== Proteins in exosomes released by uninfected mouse RAW 264.7 macrophages (1 to 262 of 786) ==

Exosomes are small vesicles that cells release when multivesicular endosomes fuse with the plasma membrane, and they carry proteins and RNA between cells. Here, mouse RAW 264.7 macrophages were kept uninfected and grown in exosome-free medium. Vesicles were collected from the culture supernatant by filtration and ultracentrifugation, then purified by immunoaffinity capture of exosomes positive for the tetraspanins CD9, CD63 or CD81. These uninfected cells serve as the baseline for a study of how Mycobacterium abscessus infection alters macrophage exosomes.

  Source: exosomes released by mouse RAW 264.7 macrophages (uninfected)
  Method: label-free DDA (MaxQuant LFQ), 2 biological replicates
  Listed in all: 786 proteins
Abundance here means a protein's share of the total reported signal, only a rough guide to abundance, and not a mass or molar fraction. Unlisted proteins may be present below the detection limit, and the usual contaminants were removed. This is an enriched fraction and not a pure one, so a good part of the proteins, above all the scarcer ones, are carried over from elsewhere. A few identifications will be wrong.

  H4c1 (Histone H4) [P62806]: 95000 ppm, annotated in: nucleus and chromosome
  Hist1h2bp/H2bc12/H2bc4/… (Histone H2B type 1-P) [Q8CGP2]: 81000 ppm, annotated in: nucleus and chromosome
  Hist1h2af/H2ac4/Hist1h2an/… (Histone H2A type 1-F) [Q8CGP5]: 70000 ppm, annotated in: nucleus and chromosome
  H3c2/H3-3a/H3-5 (Histone H3.2) [P84228]: 59000 ppm, annotated in: nucleus and chromosome
  Actb (Actin, cytoplasmic 1) [P60710]: 19000 ppm, annotated in: cytoplasm and cytoskeleton
  Cap1 (Adenylyl cyclase-associated protein 1) [P40124]: 17000 ppm, annotated in: cell membrane
  H1-2 (Histone H1.2) [P15864]: 16000 ppm, annotated in: nucleus and chromosome
  Rps27a (Ubiquitin-ribosomal protein eS31 fusion protein) [P62983]: 15000 ppm, annotated in: cytoplasm and nucleus
  Eef1a1 (Elongation factor 1-alpha 1) [P10126]: 11000 ppm, annotated in: cytoplasm and nucleus
  Sdcbp (Syntenin-1) [O08992]: 8400 ppm, annotated in: cell junction and focal adhesion
  Pdcd6ip (Programmed cell death 6-interacting protein) [Q9WU78]: 8200 ppm, annotated in: cytoplasm and cytosol
  Hspa8 (Heat shock cognate 71 kDa protein) [P63017]: 7900 ppm, annotated in: cytoplasm and melanosome
  P10404 (MLV-related proviral Env polyprotein): 6000 ppm, annotated in: virion membrane and cell membrane
  H1-4 (Histone H1.4) [P43274]: 4600 ppm, annotated in: nucleus and chromosome
  Pabpc1 (Polyadenylate-binding protein 1) [P29341]: 4600 ppm, annotated in: cytoplasm and stress granule
  Rpl4 (Large ribosomal subunit protein uL4) [Q9D8E6]: 4600 ppm, annotated in: cytoplasm
  Igsf8 (Immunoglobulin superfamily member 8) [Q8R366]: 4300 ppm, annotated in: cell membrane
  Cd9 (CD9 antigen) [P40240]: 3900 ppm, annotated in: cell membrane and membrane
  Fv4 (Retrovirus-related Env polyprotein from Fv-4 locus) [P11370]: 3700 ppm
  H1-5 (Histone H1.5) [P43276]: 3600 ppm, annotated in: nucleus and chromosome
  Pol (Retrovirus-related Pol polyprotein) [P10400]: 3600 ppm
  Ppia (Peptidyl-prolyl cis-trans isomerase A) [P17742]: 3100 ppm, annotated in: cytoplasm and secreted
  Gapdh (Glyceraldehyde-3-phosphate dehydrogenase) [P16858]: 3000 ppm, annotated in: cytoplasm and cytosol
  Cfl1 (Cofilin-1) [P18760]: 2800 ppm, annotated in: nucleus and cytoplasm
  Chmp4b (Charged multivesicular body protein 4b) [Q9D8B3]: 2800 ppm, annotated in: cytoplasm and cytosol
  Rpl7a (Large ribosomal subunit protein eL8) [P12970]: 2600 ppm, annotated in: cytoplasm
  Rps8 (Small ribosomal subunit protein eS8) [P62242]: 2600 ppm, annotated in: cytoplasm and membrane
  Rpl8 (Large ribosomal subunit protein uL2) [P62918]: 2500 ppm, annotated in: cytoplasm
  Arpc3 (Actin-related protein 2/3 complex subunit 3) [Q9JM76]: 2400 ppm, annotated in: cytoplasm and cytoskeleton
  Rps26 (Small ribosomal subunit protein eS26) [P62855]: 2300 ppm, annotated in: cytoplasm and cytosol
  Rpl31 (Large ribosomal subunit protein eL31) [P62900]: 2300 ppm, annotated in: cytoplasm
  Gspt1/Gspt2 (Eukaryotic peptide chain release factor GTP-binding subunit ERF3A) [Q8R050]: 2300 ppm
  Vps28 (Vacuolar protein sorting-associated protein 28 homolog) [Q9D1C8]: 2100 ppm, annotated in: cell membrane and late endosome membrane
  Cltc (Clathrin heavy chain 1) [Q68FD5]: 2100 ppm, annotated in: cytoplasmic vesicle membrane and membrane
  Itga4 (Integrin alpha-4) [Q00651]: 2100 ppm, annotated in: membrane
  Cd63 (CD63 antigen) [P41731]: 2000 ppm, annotated in: cell membrane and lysosome
  Fcer1g (High affinity immunoglobulin epsilon receptor subunit gamma) [P20491]: 1900 ppm, annotated in: cell membrane
  Rpl6 (Large ribosomal subunit protein eL6) [P47911]: 1900 ppm, annotated in: cytoplasm and cytosol
  Rhog (Rho-related GTP-binding protein RhoG) [P84096]: 1900 ppm, annotated in: cell membrane
  Prpf8 (Pre-mRNA-processing-splicing factor 8) [Q99PV0]: 1900 ppm, annotated in: nucleus
  Pkm (Pyruvate kinase PKM) [P52480]: 1800 ppm, annotated in: cytoplasm and nucleus
  Myo5b (Unconventional myosin-Vb) [P21271]: 1800 ppm, found in 1 of 2, annotated in: cytoplasm
  Rpl14 (Large ribosomal subunit protein eL14) [Q9CR57]: 1700 ppm, annotated in: cytoplasm
  Rpl23a (Large ribosomal subunit protein uL23) [P62751]: 1700 ppm, annotated in: cytoplasm and nucleus
  Rpl18 (Large ribosomal subunit protein eL18) [P35980]: 1600 ppm, annotated in: cytoplasm and cytosol
  Anxa5 (Annexin A5) [P48036]: 1600 ppm
  Cd82 (CD82 antigen) [P40237]: 1600 ppm, annotated in: cell membrane and cytoplasmic vesicle
  Smpdl3b (Acid sphingomyelinase-like phosphodiesterase 3b) [P58242]: 1600 ppm, annotated in: secreted and cell membrane
  Rpl36 (Large ribosomal subunit protein eL36) [P47964]: 1600 ppm, annotated in: cytoplasm and cytosol
  Bsg (Basigin) [P18572]: 1600 ppm, annotated in: cell membrane and photoreceptor inner segment
  Rps6 (Small ribosomal subunit protein eS6) [P62754]: 1600 ppm, annotated in: cytoplasm and nucleus
  Raet1a (Retinoic acid early-inducible protein 1-alpha) [O08602]: 1500 ppm, annotated in: cell membrane
  Clta (Clathrin light chain A) [O08585]: 1500 ppm, annotated in: cytoplasmic vesicle membrane and membrane
  H1-1 (Histone H1.1) [P43275]: 1500 ppm, annotated in: nucleus and chromosome
  Sub1 (Activated RNA polymerase II transcriptional coactivator p15) [P11031]: 1500 ppm, annotated in: nucleus
  Rap1a (Ras-related protein Rap-1A) [P62835]: 1500 ppm, annotated in: cell membrane and cell junction
  Pcbp2 (Poly(rC)-binding protein 2) [Q61990]: 1500 ppm, annotated in: nucleus and cytoplasm
  Rpl3 (Large ribosomal subunit protein uL3) [P27659]: 1400 ppm, annotated in: nucleus and nucleolus
  Edil3 (EGF-like repeat and discoidin I-like domain-containing protein 3) [O35474]: 1400 ppm, annotated in: secreted
  Rpl26 (Large ribosomal subunit protein uL24) [P61255]: 1400 ppm, annotated in: cytoplasm
  Rac2 (Ras-related C3 botulinum toxin substrate 2) [Q05144]: 1400 ppm, annotated in: cytoplasm and membrane
  Cd14 (Monocyte differentiation antigen CD14) [P10810]: 1400 ppm, annotated in: cell membrane and secreted
  Itgb2 (Integrin beta-2) [P11835]: 1400 ppm, annotated in: cell membrane and membrane raft
  Eno1 (Alpha-enolase) [P17182]: 1300 ppm, annotated in: cytoplasm and cell membrane
  Grb2 (Growth factor receptor-bound protein 2) [Q60631]: 1300 ppm, annotated in: nucleus and cytoplasm
  Rps3a (Small ribosomal subunit protein eS1) [P97351]: 1300 ppm, annotated in: cytoplasm and nucleus
  Itgb1 (Integrin beta-1) [P09055]: 1300 ppm, annotated in: cell membrane and cell projection
  Rpl19 (Large ribosomal subunit protein eL19) [P84099]: 1300 ppm, annotated in: cytoplasm
  Banf1 (Barrier-to-autointegration factor) [O54962]: 1200 ppm, annotated in: nucleus and chromosome
  Hsp90ab1 (Heat shock protein HSP 90-beta) [P11499]: 1200 ppm, annotated in: cytoplasm and melanosome
  Itgam (Integrin alpha-M) [P05555]: 1200 ppm, annotated in: cell membrane and membrane raft
  Prdx4 (Peroxiredoxin-4) [O08807]: 1200 ppm, annotated in: cytoplasm and endoplasmic reticulum
  Pan2 (PAN2-PAN3 deadenylation complex catalytic subunit Pan2) [Q8BGF7]: 1200 ppm, annotated in: cytoplasm and p-body
  Rps25 (Small ribosomal subunit protein eS25) [P62852]: 1200 ppm, annotated in: cytoplasm
  Pcbp1 (Poly(rC)-binding protein 1) [P60335]: 1200 ppm, annotated in: nucleus and cytoplasm
  Fth1 (Ferritin heavy chain) [P09528]: 1200 ppm, annotated in: cytoplasm and cytoplasmic vesicle
  Rpl7 (Large ribosomal subunit protein uL30) [P14148]: 1200 ppm, annotated in: cytoplasm
  Dnaja2 (DnaJ homolog subfamily A member 2) [Q9QYJ0]: 1100 ppm, annotated in: membrane
  Sh3gl1 (Endophilin-A2) [Q62419]: 1100 ppm, annotated in: cytoplasm and early endosome membrane
  Anpep (Aminopeptidase N) [P97449]: 1100 ppm, annotated in: cell membrane
  Rpl27 (Large ribosomal subunit protein eL27) [P61358]: 1100 ppm, annotated in: cytoplasm and cytosol
  Rpl15 (Large ribosomal subunit protein eL15) [Q9CZM2]: 1100 ppm, annotated in: cytoplasm
  Rab1a (Ras-related protein Rab-1A) [P62821]: 1100 ppm, annotated in: Golgi and endoplasmic reticulum
  Cd36 (Platelet glycoprotein 4) [Q08857]: 1000 ppm, annotated in: cell membrane and apical cell membrane
  Rpl24 (Large ribosomal subunit protein eL24) [Q8BP67]: 1000 ppm, annotated in: cytoplasm
  Rpl27a (Large ribosomal subunit protein uL15) [P14115]: 1000 ppm, annotated in: cytoplasm
  Cd68 (Macrosialin) [P31996]: 990 ppm, annotated in: endosome membrane and lysosome
  Pfn1 (Profilin-1) [P62962]: 980 ppm, annotated in: cytoplasm and cytoskeleton
  H2-D1 (H-2 class I histocompatibility antigen, D-D alpha chain) [P01900]: 980 ppm, annotated in: membrane
  Ywhaz (14-3-3 protein zeta/delta) [P63101]: 960 ppm, annotated in: cytoplasm and melanosome
  Atp1a1 (Sodium/potassium-transporting ATPase subunit alpha-1) [Q8VDN2]: 950 ppm, annotated in: cell membrane and basolateral cell membrane
  Rpl32 (Large ribosomal subunit protein eL32) [P62911]: 950 ppm, annotated in: cytoplasm
  Rpl36a (Large ribosomal subunit protein eL42) [P83882]: 950 ppm, annotated in: cytoplasm
  Mif (Macrophage migration inhibitory factor) [P34884]: 940 ppm, annotated in: secreted and cytoplasm
  H1-0 (Histone H1.0) [P10922]: 940 ppm, annotated in: nucleus and chromosome
  Gnai2 (Guanine nucleotide-binding protein G(i) subunit alpha-2) [P08752]: 930 ppm, annotated in: cytoplasm and cytoskeleton
  Tsg101 (Tumor susceptibility gene 101 protein) [Q61187]: 930 ppm, annotated in: cytoplasm and early endosome membrane
  Lgals3 (Galectin-3) [P16110]: 930 ppm, annotated in: cytoplasm and nucleus
  Calm3/Calm2/Calm1/… (Calmodulin-3) [P0DP28]: 920 ppm, annotated in: cytoplasm and cytoskeleton
  Itgb5 (Integrin beta-5) [O70309]: 900 ppm, annotated in: cell membrane
  Rap1b (Ras-related protein Rap-1b) [Q99JI6]: 890 ppm, annotated in: cell membrane and cytoplasm
  Cdc42 (Cell division control protein 42 homolog) [P60766]: 880 ppm, annotated in: cell membrane and midbody
  Mfge8 (Lactadherin) [P21956]: 860 ppm, annotated in: membrane and secreted
  Rpl10/Rpl10l (Large ribosomal subunit protein uL16) [Q6ZWV3]: 860 ppm, annotated in: cytoplasm
  Tspan14 (Tetraspanin-14) [Q8QZY6]: 860 ppm, annotated in: cell membrane
  Fkbp1a (Peptidyl-prolyl cis-trans isomerase FKBP1A) [P26883]: 850 ppm, annotated in: cytoplasm and cytosol
  Tubb4b/Tubb4a (Tubulin beta-4B chain) [P68372]: 850 ppm, annotated in: cytoplasm and cytoskeleton
  Lgals3bp (Galectin-3-binding protein) [Q07797]: 840 ppm, annotated in: secreted and extracellular space
  Rbm5 (RNA-binding protein 5) [Q91YE7]: 840 ppm, annotated in: nucleus
  Atp1b3 (Sodium/potassium-transporting ATPase subunit beta-3) [P97370]: 830 ppm, annotated in: apical cell membrane and basolateral cell membrane
  Rpl22 (Large ribosomal subunit protein eL22) [P67984]: 830 ppm, annotated in: cytoplasm
  Cd44 (CD44 antigen) [P15379]: 810 ppm, annotated in: cell membrane and cell projection
  Tspan4 (Tetraspanin-4) [Q9DCK3]: 800 ppm, annotated in: membrane
  Rhoa (Transforming protein RhoA) [Q9QUI0]: 800 ppm, annotated in: cell membrane and cytoplasm
  Aldoa (Fructose-bisphosphate aldolase A) [P05064]: 790 ppm, annotated in: cytoplasm and myofibril
  Rpl21 (Large ribosomal subunit protein eL21) [O09167]: 780 ppm, annotated in: cytoplasm and cytosol
  Cep55 (Centrosomal protein of 55 kDa) [Q8BT07]: 780 ppm, annotated in: cytoplasm and cytoskeleton
  Adam10 (Disintegrin and metalloproteinase domain-containing protein 10) [O35598]: 780 ppm, annotated in: cell membrane and Golgi
  Ifitm3 (Interferon-induced transmembrane protein 3) [Q9CQW9]: 770 ppm, annotated in: cell membrane and late endosome membrane
  Rpl17 (Large ribosomal subunit protein uL22) [Q9CPR4]: 770 ppm, annotated in: cytoplasm
  Dnaja1 (DnaJ homolog subfamily A member 1) [P63037]: 770 ppm, annotated in: membrane and cytoplasm
  Gnb2 (Guanine nucleotide-binding protein G(I)/G(S)/G(T) subunit beta-2) [P62880]: 760 ppm, annotated in: cytoplasm and perinuclear region
  Coro1a (Coronin-1A) [O89053]: 760 ppm, annotated in: cytoplasm and cytoskeleton
  Rpl35a (Large ribosomal subunit protein eL33) [O55142]: 760 ppm, annotated in: cytoplasm
  Slc3a2 (Amino acid transporter heavy chain SLC3A2) [P10852]: 760 ppm, annotated in: apical cell membrane and cell membrane
  Lamp1 (Lysosome-associated membrane glycoprotein 1) [P11438]: 750 ppm, annotated in: lysosome and endosome membrane
  Pstpip1 (Proline-serine-threonine phosphatase-interacting protein 1) [P97814]: 740 ppm, annotated in: cytoplasm and perinuclear region
  Tuba1b (Tubulin alpha-1B chain) [P05213]: 740 ppm, annotated in: cytoplasm and cytoskeleton
  Cyba (Cytochrome b-245 light chain) [Q61462]: 740 ppm, annotated in: cell membrane
  Anxa2 (Annexin A2) [P07356]: 730 ppm, annotated in: secreted and extracellular space
  Rpl29 (Large ribosomal subunit protein eL29) [P47915]: 710 ppm, annotated in: cytoplasm
  Rac1/Rac3 (Ras-related C3 botulinum toxin substrate 1) [P63001]: 710 ppm, annotated in: cell membrane and melanosome
  Ppp2r2c (Serine/threonine-protein phosphatase 2A 55 kDa regulatory subunit B gamma isoform) [Q8BG02]: 710 ppm
  Ccdc50 (Coiled-coil domain-containing protein 50) [Q810U5]: 700 ppm, annotated in: cytoplasm
  Arf1/Arf3/Arf2/… (ADP-ribosylation factor 1) [P84078]: 700 ppm, annotated in: Golgi and synapse
  Prdx1 (Peroxiredoxin-1) [P35700]: 690 ppm, annotated in: cytoplasm
  Rab6a/Rab6b (Ras-related protein Rab-6A) [P35279]: 690 ppm, annotated in: Golgi and cytoplasmic vesicle
  Ehd4 (EH domain-containing protein 4) [Q9EQP2]: 690 ppm, annotated in: early endosome membrane and recycling endosome membrane
  Ran (GTP-binding nuclear protein Ran) [P62827]: 670 ppm, annotated in: nucleus and cytoplasm
  B2m (Beta-2-microglobulin) [P01887]: 670 ppm, annotated in: secreted
  Slc38a2 (Sodium-coupled neutral amino acid symporter 2) [Q8CFE6]: 660 ppm, annotated in: cell membrane
  M6pr (Cation-dependent mannose-6-phosphate receptor) [P24668]: 650 ppm, annotated in: lysosome
  Rbm3 (RNA-binding protein 3) [O89086]: 640 ppm, annotated in: nucleus and cytoplasm
  Tln1 (Talin-1) [P26039]: 640 ppm, annotated in: cell projection and ruffle membrane
  Rps15 (Small ribosomal subunit protein uS19) [P62843]: 630 ppm, annotated in: cytoplasm
  Ncl (Nucleolin) [P09405]: 630 ppm, annotated in: nucleus and nucleolus
  Mkrn1 (E3 ubiquitin-protein ligase makorin-1) [Q9QXP6]: 630 ppm
  Macroh2a1 (Core histone macro-H2A.1) [Q9QZQ8]: 630 ppm, annotated in: nucleus and chromosome
  Kif7 (Kinesin-like protein KIF7) [B7ZNG0]: 620 ppm, annotated in: cell projection and cilium
  Rps13 (Small ribosomal subunit protein uS15) [P62301]: 620 ppm, annotated in: cytoplasm and nucleus
  Dsp (Desmoplakin) [E9Q557]: 610 ppm, annotated in: cell junction and desmosome
  Tubb5 (Tubulin beta-5 chain) [P99024]: 610 ppm, annotated in: cytoplasm and cytoskeleton
  Alcam (CD166 antigen) [Q61490]: 610 ppm, annotated in: cell membrane and cell projection
  Rpl34 (Large ribosomal subunit protein eL34) [Q9D1R9]: 600 ppm, annotated in: cytoplasm and cytosol
  Cybb (NADPH oxidase 2) [Q61093]: 600 ppm, annotated in: cell membrane
  S100a4 (Protein S100-A4) [P07091]: 600 ppm, annotated in: secreted and nucleus
  Rps2 (Small ribosomal subunit protein uS5) [P25444]: 590 ppm, annotated in: cytoplasm and nucleus
  Cltb (Clathrin light chain B) [Q6IRU5]: 580 ppm, annotated in: cytoplasmic vesicle membrane and membrane
  Ldha (L-lactate dehydrogenase A chain) [P06151]: 580 ppm, annotated in: cytoplasm
  Cd81 (CD81 antigen) [P35762]: 580 ppm, annotated in: cell membrane and basolateral cell membrane
  H2-K1 (H-2 class I histocompatibility antigen, K-D alpha chain) [P01902]: 570 ppm, annotated in: membrane
  Rps24 (Small ribosomal subunit protein eS24) [P62849]: 570 ppm, annotated in: cytoplasm and nucleus
  Slc44a1 (Choline transporter-like protein 1) [Q6X893]: 570 ppm, annotated in: cell membrane and mitochondrion
  Prp4k (Serine/threonine-protein kinase PRP4 homolog) [Q61136]: 560 ppm, annotated in: nucleus and chromosome
  Cd2ap (CD2-associated protein) [Q9JLQ0]: 550 ppm, annotated in: cytoplasm and cytoskeleton
  Vps37b (Vacuolar protein sorting-associated protein 37B) [Q8R0J7]: 550 ppm, annotated in: late endosome membrane
  Rpl5 (Large ribosomal subunit protein uL18) [P47962]: 550 ppm, annotated in: cytoplasm and nucleus
  Pabpc4 (Polyadenylate-binding protein) [A3KFU5]: 550 ppm
  Marcksl1 (MARCKS-related protein) [P28667]: 550 ppm, annotated in: cytoplasm and cytoskeleton
  Adgre1 (Adhesion G protein-coupled receptor E1) [Q61549]: 540 ppm, annotated in: cell membrane
  Slc16a1 (Monocarboxylate transporter 1) [P53986]: 530 ppm, annotated in: cell membrane and basolateral cell membrane
  Rps23 (Small ribosomal subunit protein uS12) [P62267]: 530 ppm, annotated in: cytoplasm and cytosol
  Pdcd6 (Programmed cell death protein 6) [P12815]: 520 ppm, annotated in: endoplasmic reticulum and cytoplasmic vesicle
  Hnrnpu (Heterogeneous nuclear ribonucleoprotein U) [Q8VEK3]: 520 ppm, annotated in: nucleus and chromosome
  Capza1 (F-actin-capping protein subunit alpha-1) [P47753]: 520 ppm, annotated in: cytoplasm and cytoskeleton
  Plekhb2 (Pleckstrin homology domain-containing family B member 2) [Q9QZC7]: 510 ppm, annotated in: recycling endosome membrane
  Ptpn18 (Tyrosine-protein phosphatase non-receptor type 18) [Q61152]: 510 ppm, annotated in: nucleus and cytoplasm
  Pgk1 (Phosphoglycerate kinase 1) [P09411]: 510 ppm, annotated in: cytoplasm and cytosol
  Vps37c (Vacuolar protein sorting-associated protein 37C) [Q8R105]: 510 ppm, annotated in: late endosome membrane
  Srp14 (Signal recognition particle 14 kDa protein) [P16254]: 500 ppm, annotated in: cytoplasm
  Ralb (Ras-related protein Ral-B) [Q9JIW9]: 500 ppm, annotated in: cell membrane and midbody
  Cstb (Cystatin-B) [Q62426]: 500 ppm, annotated in: cytoplasm
  Pacsin2 (Protein kinase C and casein kinase substrate in neurons protein 2) [Q9WVE8]: 500 ppm, annotated in: cytoplasm and cytoskeleton
  Rpl18a (Large ribosomal subunit protein eL20) [P62717]: 490 ppm, annotated in: cytoplasm
  Srsf3 (Serine/arginine-rich splicing factor 3) [P84104]: 490 ppm, annotated in: nucleus and cytoplasm
  Mvb12a (Multivesicular body subunit 12A) [Q78HU3]: 480 ppm, annotated in: cytoplasm and cytoskeleton
  Ybx1 (Y-box-binding protein 1) [P62960]: 480 ppm, annotated in: cytoplasm and nucleus
  Rab10 (Ras-related protein Rab-10) [P61027]: 480 ppm, annotated in: cytoplasmic vesicle membrane and Golgi
  Rpl37a (Large ribosomal subunit protein eL43) [P61514]: 480 ppm, annotated in: cytoplasm
  Nek2 (Serine/threonine-protein kinase Nek2) [O35942]: 480 ppm, annotated in: nucleus and nucleolus
  Cd180 (CD180 antigen) [Q62192]: 480 ppm, annotated in: cell membrane
  Cd37 (Leukocyte antigen CD37) [Q61470]: 470 ppm, annotated in: cell membrane
  Lyz1 (Lysozyme C-1) [P17897]: 450 ppm, annotated in: secreted
  Fabp5 (Fatty acid-binding protein 5) [Q05816]: 450 ppm, annotated in: cytoplasm and nucleus
  Plscr3 (Phospholipid scramblase 3) [Q9JIZ9]: 450 ppm, annotated in: mitochondrion and nucleus
  Gnb1 (Guanine nucleotide-binding protein G(I)/G(S)/G(T) subunit beta-1) [P62874]: 450 ppm
  St13 (Hsc70-interacting protein) [Q99L47]: 440 ppm, annotated in: cytoplasm
  Rps9 (Small ribosomal subunit protein uS4) [Q6ZWN5]: 440 ppm, annotated in: cytoplasm and nucleus
  Rps11 (Small ribosomal subunit protein uS17) [P62281]: 440 ppm, annotated in: cytoplasm and nucleus
  Myo1c (Unconventional myosin-Ic) [Q9WTI7]: 440 ppm, annotated in: cytoplasm and nucleus
  Ywhae (14-3-3 protein epsilon) [P62259]: 430 ppm, annotated in: nucleus and cytoplasm
  Hint1 (Adenosine 5'-monophosphoramidase HINT1) [P70349]: 430 ppm, annotated in: cytoplasm and nucleus
  Fn1 (Fibronectin) [P11276]: 430 ppm, annotated in: secreted and extracellular space
  Lgals1 (Galectin-1) [P16045]: 430 ppm, annotated in: secreted and extracellular space
  Hmga2 (High mobility group protein HMGI-C) [P52927]: 430 ppm, annotated in: nucleus
  Nme2 (Nucleoside diphosphate kinase B) [Q01768]: 430 ppm, annotated in: cytoplasm and cell projection
  Gng5 (Guanine nucleotide-binding protein G(I)/G(S)/G(O) subunit gamma-5) [Q80SZ7]: 430 ppm, annotated in: cell membrane
  Snx9 (Sorting nexin-9) [Q91VH2]: 420 ppm, annotated in: cytoplasmic vesicle membrane and cell membrane
  Lypla2 (Acyl-protein thioesterase 2) [Q9WTL7]: 420 ppm, annotated in: cytoplasm
  Fermt3 (Fermitin family homolog 3) [Q8K1B8]: 420 ppm, annotated in: cell projection and podosome
  Rps4x (Small ribosomal subunit protein eS4) [P62702]: 420 ppm, annotated in: cytoplasm and nucleus
  Lcp1 (Plastin-2) [Q61233]: 420 ppm, annotated in: cytoplasm and cytoskeleton
  Anxa1 (Annexin A1) [P10107]: 420 ppm, annotated in: nucleus and cytoplasm
  Rab11b/Rab11a (Ras-related protein Rab-11B) [P46638]: 410 ppm, annotated in: recycling endosome membrane and cytoplasmic vesicle
  Eif4a1 (Eukaryotic initiation factor 4A-I) [P60843]: 410 ppm, annotated in: cytoplasm and perinuclear region
  Arhgdib (Rho GDP-dissociation inhibitor 2) [Q61599]: 410 ppm, annotated in: cytoplasm and cytosol
  Srsf6 (Serine/arginine-rich splicing factor 6) [Q3TWW8]: 400 ppm, annotated in: nucleus
  Slc1a5 (Neutral amino acid transporter B(0)) [P51912]: 400 ppm, annotated in: cell membrane and melanosome
  Mvp (Major vault protein) [Q9EQK5]: 400 ppm, annotated in: cytoplasm and nucleus
  Snrnp70 (U1 small nuclear ribonucleoprotein 70 kDa) [Q62376]: 400 ppm, annotated in: nucleus and nucleoplasm
  Rpl28 (Large ribosomal subunit protein eL28) [P41105]: 390 ppm, annotated in: cytoplasm
  Mov10 (Putative helicase MOV-10) [P23249]: 390 ppm, annotated in: cytoplasm and p-body
  Tpi1 (Triosephosphate isomerase) [P17751]: 390 ppm, annotated in: cytoplasm
  Sirpa (Tyrosine-protein phosphatase non-receptor type substrate 1) [P97797]: 380 ppm, annotated in: membrane
  Ftl1 (Ferritin light chain 1) [P29391]: 380 ppm, annotated in: cytoplasm and cytoplasmic vesicle
  Srp9 (Signal recognition particle 9 kDa protein) [P49962]: 380 ppm, annotated in: cytoplasm
  Eef2 (Elongation factor 2) [P58252]: 380 ppm, annotated in: cytoplasm and nucleus
  Lrrc25 (Leucine-rich repeat-containing protein 25) [Q8K1T1]: 370 ppm, annotated in: membrane and cytoplasm
  Msn (Moesin) [P26041]: 370 ppm, annotated in: cell membrane and cytoplasm
  Rps16 (Small ribosomal subunit protein uS9) [P14131]: 360 ppm, annotated in: cytoplasm and nucleus
  Raet1b (Retinoic acid early-inducible protein 1-beta) [O08603]: 360 ppm, annotated in: cell membrane
  Rab7a (Ras-related protein Rab-7a) [P51150]: 360 ppm, annotated in: cytoplasmic vesicle and phagosome membrane
  Agrn (Agrin) [A2ASQ1]: 350 ppm, annotated in: synapse and cell membrane
  Lyn (Tyrosine-protein kinase Lyn) [P25911]: 350 ppm, annotated in: cell membrane and nucleus
  Lamp2 (Lysosome-associated membrane glycoprotein 2) [P17047]: 350 ppm, annotated in: lysosome and endosome membrane
  Eif5a/Eif5a2 (Eukaryotic translation initiation factor 5A-1) [P63242]: 350 ppm, annotated in: cytoplasm and nucleus
  Slc7a1 (High affinity cationic amino acid transporter 1) [Q09143]: 350 ppm, annotated in: cell membrane
  Nolc1 (Nucleolar and coiled-body phosphoprotein 1) [E9Q5C9]: 350 ppm, annotated in: nucleus and nucleolus
  Capzb (F-actin-capping protein subunit beta) [P47757]: 350 ppm, annotated in: cytoplasm and cytoskeleton
  Rpl30 (Large ribosomal subunit protein eL30) [P62889]: 350 ppm, annotated in: cytoplasm
  Rps18 (Small ribosomal subunit protein uS13) [P62270]: 340 ppm, annotated in: cytoplasm
  Capg (Macrophage-capping protein) [P24452]: 340 ppm, annotated in: nucleus and cytoplasm
  Rab5c (Ras-related protein Rab-5C) [P35278]: 340 ppm, annotated in: cell membrane and early endosome membrane
  Nrp2 (Neuropilin-2) [O35375]: 340 ppm, annotated in: membrane
  Stom (Stomatin) [P54116]: 340 ppm, annotated in: cell membrane and cytoplasm
  Srsf2 (Serine/arginine-rich splicing factor 2) [Q62093]: 340 ppm, annotated in: nucleus and nucleoplasm
  Rpl13 (Large ribosomal subunit protein eL13) [P47963]: 330 ppm, annotated in: cytoplasm
  Vps4b (Vacuolar protein sorting-associated protein 4B) [P46467]: 330 ppm, annotated in: late endosome membrane
  Rab14 (Ras-related protein Rab-14) [Q91V41]: 330 ppm, annotated in: recycling endosome and early endosome membrane
  Tfrc (Transferrin receptor protein 1) [Q62351]: 330 ppm, annotated in: cell membrane and melanosome
  Ahcy (Adenosylhomocysteinase) [P50247]: 330 ppm, annotated in: cytoplasm and melanosome
  Plscr1 (Phospholipid scramblase 1) [Q9JJ00]: 320 ppm, annotated in: cell membrane and nucleus
  Slc6a12 (Sodium- and chloride-dependent betaine transporter) [P31651]: 320 ppm, annotated in: basolateral cell membrane and cell membrane
  Ptprc (Receptor-type tyrosine-protein phosphatase C) [P06800]: 320 ppm, annotated in: cell membrane and membrane raft
  Tmem176b (Transmembrane protein 176B) [Q9R1Q6]: 320 ppm, annotated in: nucleus
  Calr (Calreticulin) [P14211]: 320 ppm, annotated in: endoplasmic reticulum and cytoplasm
  Brox (BRO1 domain-containing protein BROX) [Q8K2Q7]: 320 ppm, annotated in: nucleus
  Basp1 (Brain acid soluble protein 1) [Q91XV3]: 320 ppm, annotated in: cell membrane and cell projection
  Tkt (Transketolase) [P40142]: 320 ppm
  Ptges3 (Prostaglandin E synthase 3) [Q9R0Q7]: 310 ppm, annotated in: cytoplasm
  Thbs1 (Thrombospondin-1) [P35441]: 310 ppm, annotated in: secreted and cell surface
  Anxa4 (Annexin A4) [P97429]: 310 ppm, annotated in: zymogen granule membrane

Classic exosome components are detected, including the tetraspanins CD9, CD63, CD82 and CD37, syntenin-1, ALIX (Pdcd6ip) and the ESCRT proteins CHMP4B and VPS28. Histones and ribosomal proteins rank high, which is common in vesicle preparations that carry nucleic acid-associated material. Murine leukemia virus Env and Pol proteins probably come from retrovirus particles that RAW 264.7 cells are known to release, and these particles can co-purify with small vesicles.